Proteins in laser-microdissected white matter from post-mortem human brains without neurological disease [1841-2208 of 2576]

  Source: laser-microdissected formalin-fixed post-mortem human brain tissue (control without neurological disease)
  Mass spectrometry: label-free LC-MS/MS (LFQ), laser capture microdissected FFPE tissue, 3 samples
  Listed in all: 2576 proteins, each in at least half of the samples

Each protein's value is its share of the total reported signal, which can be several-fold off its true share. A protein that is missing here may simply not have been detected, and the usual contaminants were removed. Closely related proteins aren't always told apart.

EIF2B2 (Translation initiation factor eIF2B subunit beta): 28 ppm; ROGDI (Protein rogdi homolog): 28 ppm; OSBP (Oxysterol-binding protein 1): 28 ppm; RBBP4/RBBP7 (Histone-binding protein RBBP4): 28 ppm; PPP2R5B (Serine/threonine-protein phosphatase 2A 56 kDa regulatory subunit beta isoform): 28 ppm; SCO1 (Protein SCO1 homolog, mitochondrial): 28 ppm, seen in 2 of 3; METTL26 (Methyltransferase-like 26): 28 ppm; KYAT3 (Kynurenine--oxoglutarate transaminase 3): 28 ppm; DUT (Deoxyuridine 5'-triphosphate nucleotidohydrolase, mitochondrial): 28 ppm; PKP4 (Plakophilin-4): 28 ppm; SF1 (Splicing factor 1): 28 ppm, seen in 2 of 3; TXNDC5 (Thioredoxin domain-containing protein 5): 28 ppm; PRKAA1 (5'-AMP-activated protein kinase catalytic subunit alpha-1): 28 ppm; CHMP3 (Charged multivesicular body protein 3): 28 ppm; NID1 (Nidogen-1): 28 ppm; SMS (Spermine synthase): 28 ppm; EIF3J (Eukaryotic translation initiation factor 3 subunit J): 28 ppm; MRAS (Ras-related protein M-Ras): 28 ppm; WFS1 (Wolframin): 28 ppm; ACAD8 (Isobutyryl-CoA dehydrogenase, mitochondrial): 28 ppm; ABLIM1 (Actin-binding LIM protein 1): 28 ppm; KTN1 (Kinectin): 28 ppm; MARK1 (Serine/threonine-protein kinase MARK1): 27 ppm; NPC1 (NPC intracellular cholesterol transporter 1): 27 ppm; EPM2AIP1 (EPM2A-interacting protein 1): 27 ppm; HAPLN4 (Hyaluronan and proteoglycan link protein 4): 27 ppm, seen in 2 of 3; ECI1 (Enoyl-CoA delta isomerase 1, mitochondrial): 27 ppm; SETD7 (Histone-lysine N-methyltransferase SETD7): 27 ppm, seen in 2 of 3; LGI4 (Leucine-rich repeat LGI family member 4): 27 ppm.
RTN4RL2 (Reticulon-4 receptor-like 2): 27 ppm, seen in 2 of 3; CEP170B (Centrosomal protein of 170 kDa protein B): 27 ppm; DOCK10 (Dedicator of cytokinesis protein 10): 27 ppm; RPS21 (Small ribosomal subunit protein eS21): 27 ppm; DHX15 (ATP-dependent RNA helicase DHX15): 27 ppm; AGFG1 (Arf-GAP domain and FG repeat-containing protein 1): 27 ppm, seen in 2 of 3; LYPLA1 (Acyl-protein thioesterase 1): 27 ppm; ELAVL3 (ELAV-like protein 3): 27 ppm; ARMC1 (Armadillo repeat-containing protein 1): 27 ppm, seen in 2 of 3; NEK7/NEK6 (Serine/threonine-protein kinase Nek7): 27 ppm; PPP1CA (Serine/threonine-protein phosphatase PP1-alpha catalytic subunit): 27 ppm, seen in 2 of 3; EPHB6 (Ephrin type-B receptor 6): 27 ppm; RPS6KA2 (Ribosomal protein S6 kinase alpha-2): 27 ppm; MMS19 (MMS19 nucleotide excision repair protein homolog): 27 ppm; RPS15 (Small ribosomal subunit protein uS19): 27 ppm; HPCAL1 (Hippocalcin-like protein 1): 27 ppm, seen in 2 of 3; EIF3D (Eukaryotic translation initiation factor 3 subunit D): 27 ppm; VPS16 (Vacuolar protein sorting-associated protein 16 homolog): 27 ppm; SAMHD1 (Deoxynucleoside triphosphate triphosphohydrolase SAMHD1): 27 ppm; PSMD12 (26S proteasome non-ATPase regulatory subunit 12): 27 ppm; COA3 (Cytochrome c oxidase assembly factor 3 homolog, mitochondrial): 26 ppm; NCOA7 (Nuclear receptor coactivator 7): 26 ppm; KAZN (Kazrin): 26 ppm; PABPC4 (Polyadenylate-binding protein 4): 26 ppm; DIP2C (Disco-interacting protein 2 homolog C): 26 ppm; TOMM20 (Mitochondrial import receptor subunit TOM20 homolog): 26 ppm; INPP4A (Inositol polyphosphate-4-phosphatase type I A): 26 ppm; TARS3 (Threonine--tRNA ligase 2, cytoplasmic): 26 ppm; TRAPPC6B (Trafficking protein particle complex subunit 6B): 26 ppm, seen in 2 of 3.
MYO1E (Unconventional myosin-Ie): 26 ppm; ACACA (Acetyl-CoA carboxylase 1): 26 ppm; UBL4A (Ubiquitin-like protein 4A): 26 ppm; MOB2 (MOB kinase activator 2): 26 ppm; KCTD12 (BTB/POZ domain-containing protein KCTD12): 26 ppm, seen in 2 of 3; WDR13 (WD repeat-containing protein 13): 26 ppm; TTYH2 (Protein tweety homolog 2): 26 ppm, seen in 2 of 3; UBA6 (Ubiquitin-like modifier-activating enzyme 6): 26 ppm; ANKMY2 (Ankyrin repeat and MYND domain-containing protein 2): 26 ppm; PAK2 (Serine/threonine-protein kinase PAK 2): 26 ppm; ACSL3 (Fatty acid CoA ligase Acsl3): 26 ppm; CPNE5 (Copine-5): 26 ppm; USP9X (Ubiquitin carboxyl-terminal hydrolase 9X): 26 ppm; CHORDC1 (Cysteine and histidine-rich domain-containing protein 1): 26 ppm; SEC13 (Protein SEC13 homolog): 26 ppm, seen in 2 of 3; L1CAM (Neural cell adhesion molecule L1): 26 ppm; SNX4 (Sorting nexin-4): 26 ppm; UFL1 (E3 UFM1-protein ligase 1): 26 ppm; WIPI2 (WD repeat domain phosphoinositide-interacting protein 2): 25 ppm, seen in 2 of 3; GMPS (GMP synthase [glutamine-hydrolyzing]): 25 ppm; EPHX2 (Bifunctional epoxide hydrolase 2): 25 ppm; BAIAP2 (BAR/IMD domain-containing adapter protein 2): 25 ppm; MTMR10 (Myotubularin-related protein 10): 25 ppm; SBF1 (Myotubularin-related protein 5): 25 ppm; EXOC4 (Exocyst complex component 4): 25 ppm; MT-ND4 (NADH-ubiquinone oxidoreductase chain 4): 25 ppm; EIF4G1 (Eukaryotic translation initiation factor 4 gamma 1): 25 ppm; LRP1 (Prolow-density lipoprotein receptor-related protein 1): 25 ppm; SQSTM1 (Sequestosome-1): 25 ppm.
PRPSAP1 (Phosphoribosyl pyrophosphate synthase-associated protein 1): 25 ppm; PHLDB1 (Pleckstrin homology-like domain family B member 1): 25 ppm; EPS15 (Epidermal growth factor receptor substrate 15): 25 ppm; UBA3 (NEDD8-activating enzyme E1 catalytic subunit): 25 ppm, seen in 2 of 3; FNBP1 (Formin-binding protein 1): 25 ppm; SLC4A4 (Electrogenic sodium bicarbonate cotransporter 1): 25 ppm; MBOAT7 (Membrane-bound acylglycerophosphatidylinositol O-acyltransferase MBOAT7): 25 ppm, seen in 2 of 3; SNAP29 (Synaptosomal-associated protein 29): 25 ppm, seen in 2 of 3; RAP1GAP2 (Rap1 GTPase-activating protein 2): 25 ppm; ENTPD2 (Ectonucleoside triphosphate diphosphohydrolase 2): 25 ppm, seen in 2 of 3; TMED9 (Transmembrane emp24 domain-containing protein 9): 25 ppm; ATAD3A/ATAD3B (ATPase family AAA domain-containing protein 3A): 25 ppm; SH3KBP1 (SH3 domain-containing kinase-binding protein 1): 24 ppm; GDAP1L1 (Ganglioside-induced differentiation-associated protein 1-like 1): 24 ppm, seen in 2 of 3; SRPK2 (SRSF protein kinase 2): 24 ppm; MAST3 (Microtubule-associated serine/threonine-protein kinase 3): 24 ppm; TBCC (Tubulin-specific chaperone C): 24 ppm; CALB1 (Calbindin): 24 ppm, seen in 2 of 3; EIF3C/EIF3CL (Eukaryotic translation initiation factor 3 subunit C): 24 ppm, seen in 2 of 3; LRRC40 (Leucine-rich repeat-containing protein 40): 24 ppm; EWSR1 (RNA-binding protein EWS): 24 ppm, seen in 2 of 3; FAM98B (Protein FAM98B): 24 ppm, seen in 2 of 3; NIF3L1 (NIF3-like protein 1): 24 ppm; ARHGAP23 (Rho GTPase-activating protein 23): 24 ppm; CRTC1 (CREB-regulated transcription coactivator 1): 24 ppm; PPAT (Amidophosphoribosyltransferase): 24 ppm; PRUNE1 (Exopolyphosphatase PRUNE1): 24 ppm; RAB3GAP1 (Rab3 GTPase-activating protein catalytic subunit): 24 ppm; TOMM34 (Mitochondrial import receptor subunit TOM34): 24 ppm.
GAB1 (GRB2-associated-binding protein 1): 24 ppm, seen in 2 of 3; ETHE1 (Persulfide dioxygenase ETHE1, mitochondrial): 24 ppm, seen in 2 of 3; JPT2 (Jupiter microtubule associated homolog 2): 24 ppm; ERP29 (Endoplasmic reticulum resident protein 29): 24 ppm; SMAP2 (Stromal membrane-associated protein 2): 24 ppm; S100A16 (Protein S100-A16): 23 ppm; ARFGEF3 (Brefeldin A-inhibited guanine nucleotide-exchange protein 3): 23 ppm; SHPK (Sedoheptulokinase): 23 ppm, seen in 2 of 3; PSMD7 (26S proteasome non-ATPase regulatory subunit 7): 23 ppm; RFTN2 (Raftlin-2): 23 ppm, seen in 2 of 3; FN1 (Fibronectin): 23 ppm; EIF4A3 (Eukaryotic initiation factor 4A-III): 23 ppm; SFXN5 (Sideroflexin-5): 23 ppm, seen in 2 of 3; TTC9 (Tetratricopeptide repeat protein 9A): 23 ppm; CPT1A (Carnitine O-palmitoyltransferase 1, liver isoform): 23 ppm; DMAC2L (ATP synthase subunit s, mitochondrial): 23 ppm, seen in 2 of 3; ATP9A (Probable phospholipid-transporting ATPase IIA): 23 ppm; RABGEF1 (Rab5 GDP/GTP exchange factor): 23 ppm; PSMB9 (Proteasome subunit beta type-9): 23 ppm; GSTT1 (Glutathione S-transferase theta-1): 23 ppm; NAA15 (N-alpha-acetyltransferase 15, NatA auxiliary subunit): 23 ppm, seen in 2 of 3; GLRX3 (Glutaredoxin-3): 23 ppm; NCKIPSD (NCK-interacting protein with SH3 domain): 23 ppm; ACYP1 (Acylphosphatase-1): 23 ppm, seen in 2 of 3; NUDT21 (Cleavage and polyadenylation specificity factor subunit 5): 23 ppm; GIPC1 (PDZ domain-containing protein GIPC1): 23 ppm, seen in 2 of 3; FAM171A1 (Protein FAM171A1): 23 ppm; PI4KA (Phosphatidylinositol 4-kinase alpha): 23 ppm; ZC2HC1A (Zinc finger C2HC domain-containing protein 1A): 23 ppm.
APOL2 (Apolipoprotein L2): 23 ppm, seen in 2 of 3; AMPD2 (AMP deaminase 2): 23 ppm; CAMKK2 (Calcium/calmodulin-dependent protein kinase kinase 2): 23 ppm; MARS1 (Methionine--tRNA ligase, cytoplasmic): 23 ppm; ATP13A1 (Endoplasmic reticulum transmembrane helix translocase): 23 ppm; NDUFB8 (NADH dehydrogenase [ubiquinone] 1 beta subcomplex subunit 8, mitochondrial): 23 ppm; BRAF/ARAF/RAF1 (Serine/threonine-protein kinase B-raf): 23 ppm, seen in 2 of 3; PREPL (Prolyl endopeptidase-like): 23 ppm; ARCN1 (Coatomer subunit delta): 23 ppm; CDK5RAP3 (CDK5 regulatory subunit-associated protein 3): 23 ppm; HSPA12B (Heat shock 70 kDa protein 12B): 23 ppm, seen in 2 of 3; CNPY2 (Protein canopy homolog 2): 22 ppm; ATP8A1 (Phospholipid-transporting ATPase IA): 22 ppm; ARHGAP44 (Rho GTPase-activating protein 44): 22 ppm; CLIC1 (Chloride intracellular channel protein 1): 22 ppm; RSU1 (Ras suppressor protein 1): 22 ppm; KARS1 (Lysine--tRNA ligase): 22 ppm; HYCC2 (Hyccin 2): 22 ppm; SPR (Sepiapterin reductase): 22 ppm; HMGA1 (High mobility group protein HMG-I/HMG-Y): 22 ppm, seen in 2 of 3; SERPINB9 (Serpin B9): 22 ppm; KIFBP (KIF-binding protein): 22 ppm; ANXA4 (Annexin A4): 22 ppm; SLC7A5 (Large neutral amino acids transporter small subunit 1): 22 ppm; HDLBP (Vigilin): 22 ppm; WDR48 (WD repeat-containing protein 48): 22 ppm; LGI1 (Leucine-rich glioma-inactivated protein 1): 22 ppm, seen in 2 of 3; CLMN (Calmin): 22 ppm; ACSS1 (Acetyl-coenzyme A synthetase 2-like, mitochondrial): 22 ppm.
HNRNPDL (Heterogeneous nuclear ribonucleoprotein D-like): 22 ppm, seen in 2 of 3; PDLIM5 (PDZ and LIM domain protein 5): 22 ppm; PSD3 (PH and SEC7 domain-containing protein 3): 22 ppm; SV2B (Synaptic vesicle glycoprotein 2B): 21 ppm; CPLX2 (Complexin-2): 21 ppm; LRRC75A (Leucine-rich repeat-containing protein 75A): 21 ppm, seen in 2 of 3; TUBG2/TUBG1 (Tubulin gamma-2 chain): 21 ppm; CAB39L (Calcium-binding protein 39-like): 21 ppm; DMXL2 (DmX-like protein 2): 21 ppm; PCSK1N (ProSAAS): 21 ppm; MSRA (Mitochondrial peptide methionine sulfoxide reductase): 21 ppm, seen in 2 of 3; SLC2A1 (Solute carrier family 2, facilitated glucose transporter member 1): 21 ppm, seen in 2 of 3; TMLHE (Trimethyllysine dioxygenase, mitochondrial): 21 ppm; KIFAP3 (Kinesin-associated protein 3): 21 ppm; HSPB6 (Heat shock protein beta-6): 21 ppm; PRXL2B (Prostamide/prostaglandin F synthase): 21 ppm, seen in 2 of 3; MICOS10 (MICOS complex subunit MIC10): 21 ppm; VAT1L (Synaptic vesicle membrane protein VAT-1 homolog-like): 21 ppm; ARHGEF7 (Rho guanine nucleotide exchange factor 7): 21 ppm; DOCK9 (Dedicator of cytokinesis protein 9): 21 ppm; GAA (Lysosomal alpha-glucosidase): 21 ppm, seen in 2 of 3; ATP6V0D1 (V-type proton ATPase subunit d 1): 21 ppm; DNAJB1 (DnaJ homolog subfamily B member 1): 20 ppm; CTPS2 (CTP synthase 2): 20 ppm, seen in 2 of 3; UCHL5 (Ubiquitin carboxyl-terminal hydrolase isozyme L5): 20 ppm; ATP5PF (ATP synthase peripheral stalk subunit F6, mitochondrial): 20 ppm; SCFD1 (Sec1 family domain-containing protein 1): 20 ppm; LARP1 (La-related protein 1): 20 ppm, seen in 2 of 3; MPP1 (55 kDa erythrocyte membrane protein): 20 ppm.
TRAPPC9 (Trafficking protein particle complex subunit 9): 20 ppm, seen in 2 of 3; MYO1C (Unconventional myosin-Ic): 20 ppm; KCTD21/KCTD1 (BTB/POZ domain-containing protein KCTD21): 20 ppm; DDX6 (Probable ATP-dependent RNA helicase DDX6): 20 ppm, seen in 2 of 3; ATG7 (Ubiquitin-like modifier-activating enzyme ATG7): 20 ppm; TAOK1 (Serine/threonine-protein kinase TAO1): 20 ppm; VWA5A (von Willebrand factor A domain-containing protein 5A): 20 ppm, seen in 2 of 3; FAM98A (Protein FAM98A): 20 ppm; CPT2 (Carnitine O-palmitoyltransferase 2, mitochondrial): 20 ppm, seen in 2 of 3; CAMSAP3 (Calmodulin-regulated spectrin-associated protein 3): 20 ppm; EIF3F (Eukaryotic translation initiation factor 3 subunit F): 20 ppm; DLG2 (Disks large homolog 2): 20 ppm; BCKDHA (2-oxoisovalerate dehydrogenase subunit alpha, mitochondrial): 20 ppm; AGAP1 (Arf-GAP with GTPase, ANK repeat and PH domain-containing protein 1): 20 ppm; TNXB (Tenascin-X): 20 ppm; ITGB4 (Integrin beta-4): 20 ppm; ACY1 (Aminoacylase-1): 19 ppm; SDSL (Serine dehydratase-like): 19 ppm; PGAM2 (Phosphoglycerate mutase 2): 19 ppm, seen in 2 of 3; HSDL1 (Inactive hydroxysteroid dehydrogenase-like protein 1): 19 ppm; STXBP5L (Syntaxin-binding protein 5-like): 19 ppm; EMC1 (ER membrane protein complex subunit 1): 19 ppm; PRXL2A (Peroxiredoxin-like 2A): 19 ppm; CCAR2 (Cell cycle and apoptosis regulator protein 2): 19 ppm; PTBP1/PTBP3 (Polypyrimidine tract-binding protein 1): 19 ppm; ARL15 (ADP-ribosylation factor-like protein 15): 19 ppm; DNAJB4 (DnaJ homolog subfamily B member 4): 19 ppm; TOM1 (Target of Myb1 membrane trafficking protein): 19 ppm, seen in 2 of 3; NUDCD3 (NudC domain-containing protein 3): 19 ppm.
ACSL1 (Long-chain-fatty-acid--CoA ligase 1): 19 ppm; DCAKD (Dephospho-CoA kinase domain-containing protein): 19 ppm, seen in 2 of 3; SRP14 (Signal recognition particle 14 kDa protein): 19 ppm; EIF4G2 (Eukaryotic translation initiation factor 4 gamma 2): 19 ppm; VPS52 (Vacuolar protein sorting-associated protein 52 homolog): 19 ppm; PUF60 (Poly(U)-binding-splicing factor PUF60): 19 ppm; PGM2 (Phosphopentomutase): 19 ppm; SLC12A9 (Solute carrier family 12 member 9): 19 ppm, seen in 2 of 3; PKP1 (Plakophilin-1): 19 ppm; AP3M2 (AP-3 complex subunit mu-2): 19 ppm; SERBP1 (SERPINE1 mRNA-binding protein 1): 19 ppm; CDIP1 (Cell death-inducing p53-target protein 1): 19 ppm; EIF3L (Eukaryotic translation initiation factor 3 subunit L): 19 ppm; NCK2 (Cytoplasmic protein NCK2): 19 ppm; SORBS1 (Sorbin and SH3 domain-containing protein 1): 19 ppm; CBS (Cystathionine beta-synthase): 19 ppm, seen in 2 of 3; SNX9 (Sorting nexin-9): 19 ppm; DDHD2 (Triacylglycerol hydrolase DDHD2): 19 ppm; DDOST (Dolichyl-diphosphooligosaccharide--protein glycosyltransferase 48 kDa subunit): 19 ppm; SUB1 (Activated RNA polymerase II transcriptional coactivator p15): 19 ppm; UCHL3 (Ubiquitin carboxyl-terminal hydrolase isozyme L3): 19 ppm, seen in 2 of 3; MTURN (Maturin): 19 ppm; PTGES2 (Prostaglandin E synthase 2): 19 ppm; L3HYPDH (Trans-3-hydroxy-L-proline dehydratase): 19 ppm; LRRC4B (Leucine-rich repeat-containing protein 4B): 18 ppm; WDR7 (WD repeat-containing protein 7): 18 ppm; GAMT (Guanidinoacetate N-methyltransferase): 18 ppm, seen in 2 of 3; NUCB1 (Nucleobindin-1): 18 ppm; CAVIN1 (Caveolae-associated protein 1): 18 ppm.
CHP1 (Calcineurin B homologous protein 1): 18 ppm; DCTN5 (Dynactin subunit 5): 18 ppm; LINGO1 (Leucine-rich repeat and immunoglobulin-like domain-containing nogo receptor-interacting protein 1): 18 ppm; ABHD12 (Lysophosphatidylserine lipase ABHD12): 18 ppm; CEP170 (Centrosomal protein of 170 kDa): 18 ppm, seen in 2 of 3; MTARC2 (Mitochondrial amidoxime reducing component 2): 18 ppm; SRGAP2 (SLIT-ROBO Rho GTPase-activating protein 2): 18 ppm, seen in 2 of 3; CLVS2 (Clavesin-2): 18 ppm; NLN (Neurolysin, mitochondrial): 18 ppm; NENF (Neudesin): 18 ppm, seen in 2 of 3; PITRM1 (Presequence protease, mitochondrial): 18 ppm; NISCH (Nischarin): 18 ppm; TBC1D9B (TBC1 domain family member 9B): 18 ppm; MMAB (Corrinoid adenosyltransferase MMAB): 18 ppm, seen in 2 of 3; WASF3 (Actin-binding protein WASF3): 18 ppm; SDCBP (Syntenin-1): 18 ppm; AGAP2 (Arf-GAP with GTPase, ANK repeat and PH domain-containing protein 2): 18 ppm; LRSAM1 (E3 ubiquitin-protein ligase LRSAM1): 18 ppm; PSME1 (Proteasome activator complex subunit 1): 18 ppm; TSNAX (Translin-associated protein X): 18 ppm; SLC25A1 (Tricarboxylate transport protein, mitochondrial): 18 ppm, seen in 2 of 3; SYT1 (Synaptotagmin-1): 18 ppm; API5 (Apoptosis inhibitor 5): 18 ppm; ACBD7 (Acyl-CoA-binding domain-containing protein 7): 17 ppm; PPP1R1B (Protein phosphatase 1 regulatory subunit 1B): 17 ppm, seen in 2 of 3; TWF2 (Twinfilin-2): 17 ppm; HS1BP3 (HCLS1-binding protein 3): 17 ppm; CDV3 (Protein CDV3 homolog): 17 ppm, seen in 2 of 3; TMEM65 (Transmembrane protein 65): 17 ppm.
PNPLA6 (Patatin-like phospholipase domain-containing protein 6): 17 ppm; SLC32A1 (Vesicular inhibitory amino acid transporter): 17 ppm, seen in 2 of 3; IPO9 (Importin-9): 17 ppm; FAM81A (Protein FAM81A): 17 ppm, seen in 2 of 3; PRMT1 (Protein arginine N-methyltransferase 1): 17 ppm; PREX1 (Phosphatidylinositol 3,4,5-trisphosphate-dependent Rac exchanger 1 protein): 17 ppm; KIF3A (Kinesin-like protein KIF3A): 17 ppm, seen in 2 of 3; XPOT (Exportin-T): 17 ppm, seen in 2 of 3; HBS1L (HBS1-like protein): 17 ppm; NCS1 (Neuronal calcium sensor 1): 17 ppm; SIRT5 (NAD-dependent protein deacylase sirtuin-5, mitochondrial): 17 ppm; MGST1 (Microsomal glutathione S-transferase 1): 17 ppm, seen in 2 of 3; APPL2 (DCC-interacting protein 13-beta): 17 ppm, seen in 2 of 3; PHYHD1 (Phytanoyl-CoA dioxygenase domain-containing protein 1): 17 ppm, seen in 2 of 3; CCDC124 (Coiled-coil domain-containing protein 124): 17 ppm, seen in 2 of 3; CHCHD6 (MICOS complex subunit MIC25): 17 ppm; ABHD16A (Phosphatidylserine lipase ABHD16A): 17 ppm; RAB4A (Ras-related protein Rab-4A): 17 ppm, seen in 2 of 3; RIC8A (Chaperone Ric-8A): 17 ppm; OPLAH (5-oxoprolinase): 17 ppm; STAT3 (Signal transducer and activator of transcription 3): 17 ppm; PDE2A (cGMP-dependent 3',5'-cyclic phosphodiesterase): 17 ppm; MLEC (Malectin): 17 ppm; PTRHD1 (Putative peptidyl-tRNA hydrolase PTRHD1): 17 ppm; TRA2B (Transformer-2 protein homolog beta): 17 ppm, seen in 2 of 3; PFAS (Phosphoribosylformylglycinamidine synthase): 17 ppm; STRN3 (Striatin-3): 17 ppm; HDHD3 (Haloacid dehalogenase-like hydrolase domain-containing protein 3): 17 ppm, seen in 2 of 3; CPE (Carboxypeptidase E): 17 ppm.
DPP10 (Inactive dipeptidyl peptidase 10): 17 ppm; SPRYD4 (SPRY domain-containing protein 4): 17 ppm, seen in 2 of 3; ATP6V1G1 (V-type proton ATPase subunit G 1): 17 ppm; TPM2 (Tropomyosin beta chain): 17 ppm; TFRC (Transferrin receptor protein 1): 17 ppm; SCN8A (Sodium channel protein type 8 subunit alpha): 17 ppm, seen in 2 of 3; LAMTOR3 (Ragulator complex protein LAMTOR3): 17 ppm, seen in 2 of 3; IGSF1 (Immunoglobulin superfamily member 1): 17 ppm, seen in 2 of 3; ATAD1 (Outer mitochondrial transmembrane helix translocase): 17 ppm; SCAMP3 (Secretory carrier-associated membrane protein 3): 16 ppm, seen in 2 of 3; KIF3B/KIF3C (Kinesin-like protein KIF3B): 16 ppm, seen in 2 of 3; MBNL1 (Muscleblind-like protein 1): 16 ppm, seen in 2 of 3; OSBPL8 (Oxysterol-binding protein-related protein 8): 16 ppm, seen in 2 of 3; RAB31/RAB22A (Ras-related protein Rab-31): 16 ppm, seen in 2 of 3; CTPS1 (CTP synthase 1): 16 ppm, seen in 2 of 3; COPG1 (Coatomer subunit gamma-1): 16 ppm; RPL17 (Large ribosomal subunit protein uL22): 16 ppm, seen in 2 of 3; DNAJA3 (DnaJ homolog subfamily A member 3, mitochondrial): 16 ppm; TMX3 (Protein disulfide-isomerase TMX3): 16 ppm, seen in 2 of 3; AKT3 (RAC-gamma serine/threonine-protein kinase): 16 ppm, seen in 2 of 3; VPS36 (Vacuolar protein-sorting-associated protein 36): 16 ppm; PFKFB2/PFKFB3 (6-phosphofructo-2-kinase/fructose-2,6-bisphosphatase 2): 16 ppm, seen in 2 of 3; BZW1 (eIF5-mimic protein 2): 16 ppm, seen in 2 of 3; USP7 (Ubiquitin carboxyl-terminal hydrolase 7): 16 ppm; PDK2 ([Pyruvate dehydrogenase (acetyl-transferring)] kinase isozyme 2, mitochondrial): 16 ppm; PTER (N-acetyltaurine hydrolase): 16 ppm; ABCA8 (ABC-type organic anion transporter ABCA8): 16 ppm; PGBD5 (PiggyBac transposable element-derived protein 5): 16 ppm; WIPF2 (WAS/WASL-interacting protein family member 2): 16 ppm, seen in 2 of 3.
FUBP1 (Far upstream element-binding protein 1): 16 ppm; TIMM13 (Mitochondrial import inner membrane translocase subunit Tim13): 16 ppm; MOXD1 (DBH-like monooxygenase protein 1): 16 ppm; C2CD2L (Phospholipid transfer protein C2CD2L): 16 ppm; ACSF3 (Malonate--CoA ligase ACSF3, mitochondrial): 16 ppm; OLFM1 (Noelin): 16 ppm; FBXL16 (F-box/LRR-repeat protein 16): 16 ppm; ITPKA (Inositol-trisphosphate 3-kinase A): 16 ppm; SCYL1 (N-terminal kinase-like protein): 16 ppm, seen in 2 of 3; BCAS3 (BCAS3 microtubule associated cell migration factor): 16 ppm; SMAD2 (Mothers against decapentaplegic homolog 2): 16 ppm; LARS2 (Leucine--tRNA ligase, mitochondrial): 15 ppm; ARF6 (ADP-ribosylation factor 6): 15 ppm; WIPF3 (WAS/WASL-interacting protein family member 3): 15 ppm; PDE1B (Dual specificity calcium/calmodulin-dependent 3',5'-cyclic nucleotide phosphodiesterase 1B): 15 ppm; MTOR (Serine/threonine-protein kinase mTOR): 15 ppm; GRIA3 (Glutamate receptor 3): 15 ppm; HDDC3 (Guanosine-3',5'-bis(diphosphate) 3'-pyrophosphohydrolase MESH1): 15 ppm, seen in 2 of 3; LIN7B (Protein lin-7 homolog B): 15 ppm; FIBP (Acidic fibroblast growth factor intracellular-binding protein): 15 ppm.